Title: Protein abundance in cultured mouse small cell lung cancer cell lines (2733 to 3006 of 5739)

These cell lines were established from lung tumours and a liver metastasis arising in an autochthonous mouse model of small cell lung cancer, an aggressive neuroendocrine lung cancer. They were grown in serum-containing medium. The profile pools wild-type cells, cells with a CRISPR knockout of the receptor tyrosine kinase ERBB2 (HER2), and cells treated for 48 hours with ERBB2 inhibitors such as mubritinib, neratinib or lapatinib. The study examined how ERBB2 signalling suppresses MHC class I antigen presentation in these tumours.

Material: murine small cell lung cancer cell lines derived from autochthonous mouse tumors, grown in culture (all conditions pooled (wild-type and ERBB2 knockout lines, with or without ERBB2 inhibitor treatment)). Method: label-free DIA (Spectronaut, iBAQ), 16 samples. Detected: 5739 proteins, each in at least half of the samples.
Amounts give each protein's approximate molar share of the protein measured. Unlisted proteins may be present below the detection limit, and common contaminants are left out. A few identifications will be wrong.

Gene,Name,Amount (ppm),Seen in
Ccna2,Cyclin-A2,17,16/16
Rexo4,RNA exonuclease 4,17,16/16
Arfip2,Arfaptin-2,17,16/16
Ly6c1,Lymphocyte antigen 6C1,17,16/16
Tigar,"Fructose-2,6-bisphosphatase TIGAR",17,16/16
Dpf2,Zinc finger protein ubi-d4,17,16/16
Arl6,ADP-ribosylation factor-like protein 6,17,16/16
Ubap2,Ubiquitin-associated protein 2,17,16/16
Rcl1,RNA 3'-terminal phosphate cyclase-like protein,17,16/16
Tssc4,U5 small nuclear ribonucleoprotein TSSC4,17,16/16
Stag2,Cohesin subunit SA-2,17,16/16
Sh2b1,SH2B adapter protein 1,17,16/16
Cnpy3,Protein canopy homolog 3,17,16/16
Mia2,Melanoma inhibitory activity protein 2,16,16/16
Ptpn12,Tyrosine-protein phosphatase non-receptor type 12,16,16/16
Unc45a,Protein unc-45 homolog A,16,16/16
Nopchap1,NOP protein chaperone 1,16,16/16
Drap1,Dr1-associated corepressor,16,16/16
Riox1,Ribosomal oxygenase 1,16,16/16
Eef2k,Eukaryotic elongation factor 2 kinase,16,15/16
Nelfe,Negative elongation factor E,16,16/16
Cnot9,CCR4-NOT transcription complex subunit 9,16,16/16
Vps36,Vacuolar protein-sorting-associated protein 36,16,16/16
Gak,Cyclin-G-associated kinase,16,16/16
Psmg2,Proteasome assembly chaperone 2,16,16/16
Camk1,Calcium/calmodulin-dependent protein kinase type 1,16,16/16
Pals2,Protein PALS2,16,16/16
Mrpl9,Large ribosomal subunit protein bL9m,16,16/16
Cyp20a1,Cytochrome P450 20A1,16,16/16
Sec63,Translocation protein SEC63 homolog,16,16/16
Glipr2,Golgi-associated plant pathogenesis-related protein 1,16,16/16
Prune1,Exopolyphosphatase PRUNE1,16,16/16
Impdh1,Inosine-5'-monophosphate dehydrogenase 1,16,16/16
Dnaaf10,Dynein axonemal assembly factor 10,16,16/16
Ash2l,Set1/Ash2 histone methyltransferase complex subunit ASH2,16,16/16
Hgh1,Protein HGH1 homolog,16,16/16
Hpf1,Histone PARylation factor 1,16,16/16
Utp11,Probable U3 small nucleolar RNA-associated protein 11,16,16/16
Nrdc,Nardilysin,16,16/16
Dcaf8,DDB1- and CUL4-associated factor 8,16,16/16
Spint1,Kunitz-type protease inhibitor 1,16,13/16
Gid8,Glucose-induced degradation protein 8 homolog,16,16/16
Coq5,"2-methoxy-6-polyprenyl-1,4-benzoquinol methylase, mitochondrial",16,16/16
Mrpl41,Large ribosomal subunit protein mL41,16,16/16
Ctps2,CTP synthase 2,16,16/16
Syf2,Pre-mRNA-splicing factor SYF2,16,16/16
Pgap1,GPI inositol-deacylase,16,16/16
Dda1,DET1- and DDB1-associated protein 1,16,16/16
Mbnl2,Muscleblind-like protein 2,16,16/16
Cdk9,Cyclin-dependent kinase 9,16,16/16
Lpcat1,Lysophosphatidylcholine acyltransferase 1,16,16/16
Ripk1,Receptor-interacting serine/threonine-protein kinase 1,16,16/16
Pop4,Ribonuclease P protein subunit p29,16,16/16
Pbk,Lymphokine-activated killer T-cell-originated protein kinase,16,16/16
Taf1,Transcription initiation factor TFIID subunit 1,16,16/16
Mcts2,Malignant T-cell-amplified sequence 2,16,16/16
Ppm1f,Protein phosphatase 1F,16,16/16
Aco1,Cytoplasmic aconitate hydratase,16,16/16
Rab34,Ras-related protein Rab-34,16,16/16
Suv39h1,Histone-lysine N-methyltransferase SUV39H1,16,16/16
Fkbp5,Peptidyl-prolyl cis-trans isomerase FKBP5,16,16/16
Nbeal2,Neurobeachin-like protein 2,16,16/16
Lrba,Lipopolysaccharide-responsive and beige-like anchor protein,16,16/16
Cebpz,CCAAT/enhancer-binding protein zeta,16,16/16
Anapc7,Anaphase-promoting complex subunit 7,16,16/16
Usp47,Ubiquitin carboxyl-terminal hydrolase 47,16,16/16
Bri3bp,BRI3-binding protein,16,15/16
Paf1,RNA polymerase II-associated factor 1 homolog,16,16/16
Map6,Microtubule-associated protein 6,16,16/16
Rrp8,Ribosomal RNA-processing protein 8,16,16/16
Mrpl44,Large ribosomal subunit protein mL44,16,16/16
Emc6,ER membrane protein complex subunit 6,16,15/16
Abcb7,"Iron-sulfur clusters transporter ABCB7, mitochondrial",16,16/16
Atg5,Autophagy protein 5,16,16/16
Rbpj,Recombining binding protein suppressor of hairless,16,16/16
Aup1,Lipid droplet-regulating VLDL assembly factor AUP1,16,16/16
Fam91a1,Protein FAM91A1,16,16/16
Dpysl3,Dihydropyrimidinase-related protein 3,16,16/16
Tmem126a,Transmembrane protein 126A,16,16/16
Cul5,Cullin-5,16,16/16
Ctsc,Dipeptidyl peptidase 1,16,16/16
Pwp2,Periodic tryptophan protein 2 homolog,16,16/16
Lsg1,Large subunit GTPase 1 homolog,16,16/16
Eed,Polycomb protein EED,16,16/16
Dpp9,Dipeptidyl peptidase 9,16,16/16
Irf3,Interferon regulatory factor 3,16,16/16
Ube2e1,Ubiquitin-conjugating enzyme E2 E1,15,16/16
Sestd1,SEC14 domain and spectrin repeat-containing protein 1,15,16/16
Lyplal1,Lysophospholipase-like protein 1,15,16/16
Cadm1,Cell adhesion molecule 1,15,16/16
Lias,"Lipoyl synthase, mitochondrial",15,16/16
Tcof1,Treacle protein,15,16/16
Cisd2,CDGSH iron-sulfur domain-containing protein 2,15,16/16
Zcchc8,Zinc finger CCHC domain-containing protein 8,15,16/16
Tfdp1,Transcription factor Dp-1,15,16/16
Itpr3,"Inositol 1,4,5-trisphosphate-gated calcium channel ITPR3",15,16/16
Wrnip1,ATPase WRNIP1,15,16/16
Timm17a,Mitochondrial import inner membrane translocase subunit Tim17-A,15,16/16
Wfs1,Wolframin,15,16/16
Ift22,Intraflagellar transport protein 22 homolog,15,16/16
Fbxo21,F-box only protein 21,15,16/16
Smad4,Mothers against decapentaplegic homolog 4,15,16/16
P4ha2,Prolyl 4-hydroxylase subunit alpha-2,15,16/16
Egfr,Epidermal growth factor receptor,15,16/16
Mrrf,"Ribosome-recycling factor, mitochondrial",15,16/16
Dnajc24,DnaJ homolog subfamily C member 24,15,16/16
Fkbp9,Peptidyl-prolyl cis-trans isomerase FKBP9,15,16/16
Cdk16,Cyclin-dependent kinase 16,15,16/16
Krt20,"Keratin, type I cytoskeletal 20",15,15/16
Zc3h14,Zinc finger CCCH domain-containing protein 14,15,16/16
Ncapd2,Condensin complex subunit 1,15,16/16
Cst3,Cystatin-C,15,16/16
Slc4a11,Solute carrier family 4 member 11,15,14/16
Fam114a2,Protein FAM114A2,15,16/16
Xrcc1,DNA repair protein XRCC1,15,16/16
Fbxo6,F-box only protein 6,15,16/16
Pdpk1,3-phosphoinositide-dependent protein kinase 1,15,16/16
Cbr4,3-oxoacyl-[acyl-carrier-protein] reductase,15,16/16
Pdcl,Phosducin-like protein,15,16/16
Ccdc6,Coiled-coil domain-containing protein 6,15,16/16
Ggact,Gamma-glutamylaminecyclotransferase,15,15/16
Sirt2,NAD-dependent protein deacetylase sirtuin-2,15,16/16
Hax1,HCLS1-associated protein X-1,15,16/16
Wdr6,tRNA (34-2'-O)-methyltransferase regulator WDR6,15,16/16
Afg2a,ATPase family gene 2 protein homolog A,15,16/16
Scaf8,SR-related and CTD-associated factor 8,15,16/16
Kcmf1,E3 ubiquitin-protein ligase KCMF1,15,16/16
Mcat,"Malonyl-CoA-acyl carrier protein transacylase, mitochondrial",15,16/16
Safb2,Scaffold attachment factor B2,15,16/16
Nol12,Nucleolar protein 12,15,15/16
Zfr,Zinc finger RNA-binding protein,15,16/16
Dhrs13,Dehydrogenase/reductase SDR family member 13,15,16/16
Ccdc51,Mitochondrial potassium channel,15,16/16
Gins2,DNA replication complex GINS protein PSF2,15,16/16
Ube2o,(E3-independent) E2 ubiquitin-conjugating enzyme UBE2O,15,16/16
Myo5b,Unconventional myosin-Vb,15,16/16
Zfand6,AN1-type zinc finger protein 6,15,13/16
Ado,2-aminoethanethiol dioxygenase,15,16/16
Ptk2,Focal adhesion kinase 1,15,16/16
Spout1,28S rRNA (uridine-N(3))-methyltransferase,15,16/16
Lnpep,Leucyl-cystinyl aminopeptidase,15,16/16
Fn3krp,Ketosamine-3-kinase,15,16/16
Anapc4,Anaphase-promoting complex subunit 4,15,16/16
Ube2b,Ubiquitin-conjugating enzyme E2 B,15,16/16
Chrac1,Chromatin accessibility complex protein 1,15,16/16
Pcyox1l,Prenylcysteine oxidase 1-like,15,16/16
Cops7b,COP9 signalosome complex subunit 7b,15,16/16
Slc7a6,Y+L amino acid transporter 2,15,16/16
Yrdc,Threonylcarbamoyl-AMP synthase,15,16/16
Sec16a,Protein transport protein Sec16A,15,16/16
Ube2f,NEDD8-conjugating enzyme UBE2F,15,16/16
Rab11fip1,Rab11 family-interacting protein 1,15,16/16
Ier3ip1,Immediate early response 3-interacting protein 1,15,15/16
Slc2a1,"Solute carrier family 2, facilitated glucose transporter member 1",14,16/16
Gca,Grancalcin,14,12/16
Pkn2,Serine/threonine-protein kinase N2,14,16/16
Itch,E3 ubiquitin-protein ligase Itchy,14,16/16
Far1,Fatty acyl-CoA reductase 1,14,16/16
Fdx1,"Adrenodoxin, mitochondrial",14,15/16
Coa7,Cytochrome c oxidase assembly factor 7,14,16/16
Tars2,"Threonine--tRNA ligase, mitochondrial",14,16/16
Q8C3W1,Uncharacterized protein C1orf198 homolog,14,16/16
Efl1,Elongation factor-like GTPase 1,14,16/16
Chpf,Chondroitin sulfate synthase 2,14,16/16
Sun1,SUN domain-containing protein 1,14,16/16
Ddx54,ATP-dependent RNA helicase DDX54,14,16/16
Wdr26,WD repeat-containing protein 26,14,16/16
Ano6,Anoctamin-6,14,16/16
Stambpl1,AMSH-like protease,14,16/16
Hexb,Beta-hexosaminidase subunit beta,14,16/16
Nvl,Nuclear valosin-containing protein-like,14,16/16
Vti1a,Vesicle transport through interaction with t-SNAREs homolog 1A,14,16/16
Cd2bp2,CD2 antigen cytoplasmic tail-binding protein 2,14,16/16
Sh3kbp1,SH3 domain-containing kinase-binding protein 1,14,16/16
Mtmr2,"Phosphatidylinositol-3,5-bisphosphate 3-phosphatase MTMR2",14,16/16
Tprn,Taperin,14,16/16
Cars2,"Probable cysteine--tRNA ligase, mitochondrial",14,16/16
Racgap1,Rac GTPase-activating protein 1,14,16/16
Abhd6,Monoacylglycerol lipase ABHD6,14,16/16
Pcbd2,Pterin-4-alpha-carbinolamine dehydratase 2,14,16/16
Rhot1,Mitochondrial Rho GTPase 1,14,16/16
Ndufb11,"NADH dehydrogenase [ubiquinone] 1 beta subcomplex subunit 11, mitochondrial",14,16/16
Ecpas,Proteasome adapter and scaffold protein ECM29,14,16/16
Aak1,AP2-associated protein kinase 1,14,16/16
Wasf2,Actin-binding protein WASF2,14,16/16
Actr10,Actin-related protein 10,14,16/16
Nol10,Nucleolar protein 10,14,16/16
Minpp1,Multiple inositol polyphosphate phosphatase 1,14,16/16
Bccip,BRCA2 and CDKN1A-interacting protein,14,16/16
Tsen34,tRNA-splicing endonuclease subunit Sen34,14,16/16
Pigs,GPI-anchor transamidase component PIGS,14,16/16
Trim33,E3 ubiquitin-protein ligase TRIM33,14,16/16
Otud7b,OTU domain-containing protein 7B,14,16/16
Tom1l1,TOM1-like protein 1,14,16/16
Aldh7a1,Alpha-aminoadipic semialdehyde dehydrogenase,14,16/16
Vamp7,Vesicle-associated membrane protein 7,14,16/16
Tom1,Target of Myb1 membrane trafficking protein,14,16/16
Pfkm,"ATP-dependent 6-phosphofructokinase, muscle type",14,16/16
Ddx10,Probable ATP-dependent RNA helicase DDX10,14,16/16
Ube2r2,Ubiquitin-conjugating enzyme E2 R2,14,16/16
Itga5,Integrin alpha-5,14,16/16
Mrpl55,Large ribosomal subunit protein mL55,14,16/16
Tmub1,Transmembrane and ubiquitin-like domain-containing protein 1,14,16/16
Rimoc1,RAB7A-interacting MON1-CCZ1 complex subunit 1,14,16/16
Lss,Lanosterol synthase,14,16/16
Rtf1,RNA polymerase-associated protein RTF1 homolog,14,16/16
Naga,Alpha-N-acetylgalactosaminidase,14,16/16
Fntb,Protein farnesyltransferase subunit beta,14,16/16
Appl1,DCC-interacting protein 13-alpha,14,16/16
Dnajb12,DnaJ homolog subfamily B member 12,14,16/16
Irf2bpl,Probable E3 ubiquitin-protein ligase IRF2BPL,14,16/16
Elp1,Elongator complex protein 1,14,16/16
Trmt10c,tRNA methyltransferase 10 homolog C,14,16/16
Pelo,Protein pelota homolog,14,16/16
Prrc1,Protein PRRC1,14,16/16
Nme4,"Nucleoside diphosphate kinase, mitochondrial",14,13/16
Tbpl1,TATA box-binding protein-like 1,14,15/16
Kifc1,Kinesin-like protein KIFC1,14,16/16
Pkp1,Plakophilin-1,14,16/16
Dnajc19,Mitochondrial import inner membrane translocase subunit TIM14,14,16/16
Sh3d19,SH3 domain-containing protein 19,14,16/16
Mbd2,Methyl-CpG-binding domain protein 2,14,16/16
Irgm1,Immunity-related GTPase family M protein 1,14,16/16
Rab31,Ras-related protein Rab-31,14,16/16
Vill,Villin-like protein,14,16/16
Tmem165,Putative divalent cation/proton antiporter TMEM165,14,16/16
Stxbp1,Syntaxin-binding protein 1,14,16/16
Eps15l1,Epidermal growth factor receptor substrate 15-like 1,14,16/16
Cmas,N-acylneuraminate cytidylyltransferase,14,16/16
Arhgef18,Rho guanine nucleotide exchange factor 18,14,16/16
Eml3,Echinoderm microtubule-associated protein-like 3,14,16/16
Actbl2,Beta-actin-like protein 2,14,16/16
Tead1,Transcriptional enhancer factor TEF-1,13,16/16
Optn,Optineurin,13,16/16
Pdcd2,Programmed cell death protein 2,13,16/16
Pphln1,Periphilin-1,13,16/16
Rabgap1,Rab GTPase-activating protein 1,13,16/16
Mepce,7SK snRNA methylphosphate capping enzyme,13,16/16
Ndufv3,"NADH dehydrogenase [ubiquinone] flavoprotein 3, mitochondrial",13,16/16
Ifrd1,Interferon-related developmental regulator 1,13,16/16
Dph6,Diphthine--ammonia ligase,13,16/16
Psme3ip1,PSME3-interacting protein,13,16/16
Zc3h18,Zinc finger CCCH domain-containing protein 18,13,16/16
Ddx52,Probable ATP-dependent RNA helicase DDX52,13,16/16
Crat,Carnitine O-acetyltransferase,13,16/16
Dhx30,ATP-dependent RNA helicase DHX30,13,16/16
Msmo1,Methylsterol monooxygenase 1,13,15/16
Mrpl40,Large ribosomal subunit protein mL40,13,16/16
Prim2,DNA primase large subunit,13,16/16
Bcl2l1,Bcl-2-like protein 1,13,16/16
Acsf2,"Medium-chain acyl-CoA ligase ACSF2, mitochondrial",13,16/16
Snx17,Sorting nexin-17,13,16/16
Wdr48,WD repeat-containing protein 48,13,16/16
Cmtr1,Cap-specific mRNA (nucleoside-2'-O-)-methyltransferase 1,13,16/16
Las1l,Ribosomal biogenesis protein LAS1L,13,16/16
Tk1,"Thymidine kinase, cytosolic",13,16/16
Herc4,Probable E3 ubiquitin-protein ligase HERC4,13,16/16
Abcf3,ATP-binding cassette sub-family F member 3,13,16/16
Snap47,Synaptosomal-associated protein 47,13,16/16
Rabggtb,Geranylgeranyl transferase type-2 subunit beta,13,16/16
Gnpda2,Glucosamine-6-phosphate deaminase 2,13,16/16
Gigyf2,GRB10-interacting GYF protein 2,13,16/16
Cpne2,Copine-2,13,16/16
Ppil4,Peptidyl-prolyl cis-trans isomerase-like 4,13,16/16
Aurkb,Aurora kinase B,13,16/16
Bacc1,BPTF-associated chromatin complex component 1,13,16/16
Fhl1,Four and a half LIM domains protein 1,13,12/16
Rex1bd,Required for excision 1-B domain-containing protein,13,16/16
Mettl13,eEF1A lysine and N-terminal methyltransferase,13,16/16
Armc6,Armadillo repeat-containing protein 6,13,16/16
Ctdp1,RNA polymerase II subunit A C-terminal domain phosphatase,13,16/16
Htatsf1,17S U2 SnRNP complex component HTATSF1,13,16/16
Sco1,"Protein SCO1 homolog, mitochondrial",13,16/16
Stxbp3,Syntaxin-binding protein 3,13,16/16